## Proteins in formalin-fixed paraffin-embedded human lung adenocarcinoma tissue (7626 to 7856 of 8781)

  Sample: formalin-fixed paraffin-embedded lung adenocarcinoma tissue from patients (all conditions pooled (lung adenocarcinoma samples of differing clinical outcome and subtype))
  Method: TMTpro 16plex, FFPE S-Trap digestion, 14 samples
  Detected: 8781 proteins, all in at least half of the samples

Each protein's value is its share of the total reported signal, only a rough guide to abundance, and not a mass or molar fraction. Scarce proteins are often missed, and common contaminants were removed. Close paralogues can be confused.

| symbol | accession | abundance (ppm) |
| --- | --- | --- |
| BTN3A1 | O00481 | 3.4 |
| CFHR5 | Q9BXR6 | 3.4 |
| LYSMD3 | Q7Z3D4 | 3.4 |
| KCTD9 | Q7L273 | 3.3 |
| SLC44A4 | Q53GD3 | 3.3 |
| NDUFAF8 | A1L188 | 3.3 |
| TAF8 | Q7Z7C8 | 3.3 |
| TNFAIP6 | P98066 | 3.3 |
| COX11 | Q9Y6N1 | 3.3 |
| FADS1 | O60427 | 3.3 |
| CRADD | P78560 | 3.3 |
| SIKE1 | Q9BRV8 | 3.3 |
| NXT1 | Q9UKK6 | 3.3 |
| FUT4 | P22083 | 3.3 |
| TMEM238 | C9JI98 | 3.3 |
| LRP10 | Q7Z4F1 | 3.3 |
| WDTC1 | Q8N5D0 | 3.3 |
| ATAD3B | Q5T9A4 | 3.3 |
| MTMR4 | Q9NYA4 | 3.3 |
| PTP4A3 | O75365 | 3.3 |
| UBN2 | Q6ZU65 | 3.3 |
| CHD7 | Q9P2D1 | 3.3 |
| MED13L | Q71F56 | 3.3 |
| LRMDA | Q9H2I8 | 3.3 |
| ABHD2 | P08910 | 3.3 |
| KLHL36 | Q8N4N3 | 3.3 |
| HDAC10 | Q969S8 | 3.3 |
| MTCL3 | Q5TF21 | 3.3 |
| MIB1 | Q86YT6 | 3.3 |
| ARHGAP29 | Q52LW3 | 3.3 |
| CCDC102A | Q96A19 | 3.3 |
| MMP23B | O75900 | 3.3 |
| IFT20 | Q8IY31 | 3.3 |
| TNS4 | Q8IZW8 | 3.2 |
| SASH1 | O94885 | 3.2 |
| HLA-B | P01889 | 3.2 |
| STX16 | O14662 | 3.2 |
| TRNAU1AP | Q9NX07 | 3.2 |
| WDR35 | Q9P2L0 | 3.2 |
| TUBGCP6 | Q96RT7 | 3.2 |
| TRIM46 | Q7Z4K8 | 3.2 |
| SLC22A3 | O75751 | 3.2 |
| ZFAND3 | Q9H8U3 | 3.2 |
| PCDHB8 | Q9UN66 | 3.2 |
| MITD1 | Q8WV92 | 3.2 |
| SLC29A1 | Q99808 | 3.2 |
| EIF4H | Q15056 | 3.2 |
| B4GALT3 | O60512 | 3.2 |
| REPIN1 | Q9BWE0 | 3.2 |
| ZSCAN18 | Q8TBC5 | 3.2 |
| MARVELD2 | Q8N4S9 | 3.2 |
| NOCT | Q9UK39 | 3.2 |
| FSD1 | Q9BTV5 | 3.2 |
| ING4 | Q9UNL4 | 3.2 |
| AKT3 | Q9Y243 | 3.2 |
| BRPF3 | Q9ULD4 | 3.2 |
| SLC46A1 | Q96NT5 | 3.2 |
| DHRS9 | Q9BPW9 | 3.2 |
| NUSAP1 | Q9BXS6 | 3.2 |
| KHDC4 | Q7Z7F0 | 3.2 |
| ZKSCAN1 | P17029 | 3.2 |
| USP36 | Q9P275 | 3.2 |
| RELB | Q01201 | 3.2 |
| ADCK5 | Q3MIX3 | 3.2 |
| TFPI | P10646 | 3.2 |
| FZD6 | O60353 | 3.2 |
| KRIT1 | O00522 | 3.2 |
| CACNA2D1 | P54289 | 3.2 |
| BMP1 | P13497 | 3.2 |
| TNKS | O95271 | 3.1 |
| HECA | Q9UBI9 | 3.1 |
| COL16A1 | Q07092 | 3.1 |
| SERPINI1 | Q99574 | 3.1 |
| MARVELD1 | Q9BSK0 | 3.1 |
| SLC30A3 | Q99726 | 3.1 |
| EPC1 | Q9H2F5 | 3.1 |
| ADAMDEC1 | O15204 | 3.1 |
| TNFAIP8L1 | Q8WVP5 | 3.1 |
| ALG12 | Q9BV10 | 3.1 |
| CACHD1 | Q5VU97 | 3.1 |
| BRD7 | Q9NPI1 | 3.1 |
| IGLV7-46 | A0A075B6I9 | 3.1 |
| CERS1 | P27544 | 3.1 |
| IQCB1 | Q15051 | 3.1 |
| ALKBH3 | Q96Q83 | 3.1 |
| MEX3C | Q5U5Q3 | 3.1 |
| TBC1D9 | Q6ZT07 | 3.1 |
| IKZF3 | Q9UKT9 | 3.1 |
| FAM174B | Q3ZCQ3 | 3.1 |
| IL17RA | Q96F46 | 3.1 |
| SHANK2 | Q9UPX8 | 3.1 |
| APOC4 | P55056 | 3.1 |
| GP1BA | P07359 | 3.1 |
| STXBP6 | Q8NFX7 | 3.1 |
| ADCY7 | P51828 | 3.1 |
| THBD | P07204 | 3.1 |
| PTPN3 | P26045 | 3.1 |
| SMAD5 | Q99717 | 3.1 |
| PCGF2 | P35227 | 3.1 |
| TLR1 | Q15399 | 3.1 |
| UBE2T | Q9NPD8 | 3.1 |
| PAIP1 | Q9H074 | 3.1 |
| ATF1 | P18846 | 3.1 |
| ENTPD4 | Q9Y227 | 3 |
| TEAD3 | Q99594 | 3 |
| KIF23 | Q02241 | 3 |
| FKBP8 | Q14318 | 3 |
| NABP1 | Q96AH0 | 3 |
| ERCC6L | Q2NKX8 | 3 |
| MPZL2 | O60487 | 3 |
| GPAT3 | Q53EU6 | 3 |
| SIGLEC14 | Q08ET2 | 3 |
| PAIP2 | Q9BPZ3 | 3 |
| CAMK2D | Q13557 | 3 |
| PEX11G | Q96HA9 | 3 |
| SOX2 | P48431 | 3 |
| FADS3 | Q9Y5Q0 | 3 |
| HGSNAT | Q68CP4 | 3 |
| CERS4 | Q9HA82 | 3 |
| POLE4 | Q9NR33 | 3 |
| CCDC85C | A6NKD9 | 3 |
| LZTR1 | Q8N653 | 3 |
| FAM241B | Q96D05 | 3 |
| SMPD3 | Q9NY59 | 3 |
| SLC25A16 | P16260 | 3 |
| SAV1 | Q9H4B6 | 3 |
| SLC26A11 | Q86WA9 | 3 |
| SORBS2 | O94875 | 3 |
| PASK | Q96RG2 | 3 |
| TSPAN6 | O43657 | 3 |
| CHN1 | P15882 | 3 |
| ENPP2 | Q13822 | 3 |
| AGPAT4 | Q9NRZ5 | 2.9 |
| CYP24A1 | Q07973 | 2.9 |
| CNKSR3 | Q6P9H4 | 2.9 |
| CPLX2 | Q6PUV4 | 2.9 |
| MED27 | Q6P2C8 | 2.9 |
| TTYH3 | Q9C0H2 | 2.9 |
| ETFRF1 | Q6IPR1 | 2.9 |
| AOAH | P28039 | 2.9 |
| MSRB3 | Q8IXL7 | 2.9 |
| FBLL1 | A6NHQ2 | 2.9 |
| IRAG1 | Q9Y6F6 | 2.9 |
| C6orf89 | Q6UWU4 | 2.9 |
| IFT81 | Q8WYA0 | 2.9 |
| WNT4 | P56705 | 2.9 |
| DNAJC25 | Q9H1X3 | 2.9 |
| TRAF7 | Q6Q0C0 | 2.9 |
| RB1CC1 | Q8TDY2 | 2.9 |
| AMMECR1 | Q9Y4X0 | 2.9 |
| FBXO30 | Q8TB52 | 2.9 |
| LIN37 | Q96GY3 | 2.9 |
| SH2B2 | O14492 | 2.9 |
| SLC25A44 | Q96H78 | 2.9 |
| HMG20B | Q9P0W2 | 2.9 |
| TMEM161A | Q9NX61 | 2.9 |
| MAFG | O15525 | 2.9 |
| O60344 | O60344 | 2.9 |
| ENPP5 | Q9UJA9 | 2.9 |
| PRPF4 | O43172 | 2.9 |
| RAB38 | P57729 | 2.9 |
| CKM | P06732 | 2.9 |
| CNEP1R1 | Q8N9A8 | 2.9 |
| BMP8B | P34820 | 2.9 |
| DLGAP5 | Q15398 | 2.9 |
| DCAF16 | Q9NXF7 | 2.9 |
| ALKBH1 | Q13686 | 2.9 |
| UQCC3 | Q6UW78 | 2.9 |
| PLVAP | Q9BX97 | 2.8 |
| CHPF | Q8IZ52 | 2.8 |
| DROSHA | Q9NRR4 | 2.8 |
| PROZ | P22891 | 2.8 |
| CDC42EP2 | O14613 | 2.8 |
| PIK3R2 | O00459 | 2.8 |
| FCF1 | Q9Y324 | 2.8 |
| TOP3A | Q13472 | 2.8 |
| ZMYND11 | Q15326 | 2.8 |
| PCSK6 | P29122 | 2.8 |
| NGFR | P08138 | 2.8 |
| PPFIBP1 | Q86W92 | 2.8 |
| RBIS | Q8N0T1 | 2.8 |
| LDB3 | O75112 | 2.8 |
| HSD11B2 | P80365 | 2.8 |
| LIN7A | O14910 | 2.8 |
| SIGLEC7 | Q9Y286 | 2.8 |
| WDR83 | Q9BRX9 | 2.8 |
| DAPP1 | Q9UN19 | 2.8 |
| SLC25A23 | Q9BV35 | 2.8 |
| UPF3A | Q9H1J1 | 2.8 |
| PLCD1 | P51178 | 2.8 |
| PLD2 | O14939 | 2.8 |
| NOL8 | Q76FK4 | 2.8 |
| STMN3 | Q9NZ72 | 2.8 |
| IFITM3 | Q01628 | 2.8 |
| EPN3 | Q9H201 | 2.8 |
| NDOR1 | Q9UHB4 | 2.8 |
| TMEM134 | Q9H6X4 | 2.8 |
| SLAMF8 | Q9P0V8 | 2.8 |
| CCSAP | Q6IQ19 | 2.8 |
| PPP1R9A | Q9ULJ8 | 2.8 |
| ZNF316 | A6NFI3 | 2.8 |
| PSMG4 | Q5JS54 | 2.8 |
| TXNDC15 | Q96J42 | 2.8 |
| AP1AR | Q63HQ0 | 2.7 |
| HIGD1A | Q9Y241 | 2.7 |
| COL17A1 | Q9UMD9 | 2.7 |
| NMNAT3 | Q96T66 | 2.7 |
| PTPN11 | Q06124 | 2.7 |
| RBBP8NL | Q8NC74 | 2.7 |
| FRA10AC1 | Q70Z53 | 2.7 |
| HIDE1 | A8MVS5 | 2.7 |
| CMC4 | P56277 | 2.7 |
| SNX14 | Q9Y5W7 | 2.7 |
| ARHGAP23 | Q9P227 | 2.7 |
| SUPT3H | O75486 | 2.7 |
| ZNF524 | Q96C55 | 2.7 |
| ACTA1 | P68133 | 2.7 |
| NOSTRIN | Q8IVI9 | 2.7 |
| RASEF | Q8IZ41 | 2.7 |
| NEURL4 | Q96JN8 | 2.7 |
| MINDY3 | Q9H8M7 | 2.7 |
| VANGL1 | Q8TAA9 | 2.7 |
| PIEZO1 | Q92508 | 2.7 |
| RGP1 | Q92546 | 2.7 |
| DVL1 | O14640 | 2.7 |
| GPM6B | Q13491 | 2.7 |
| BLTP1 | Q2LD37 | 2.7 |
| FCHO1 | O14526 | 2.7 |
| GYPC | P04921 | 2.7 |
| PPP2R5C | Q13362 | 2.7 |
| H2AZ1 | P0C0S5 | 2.7 |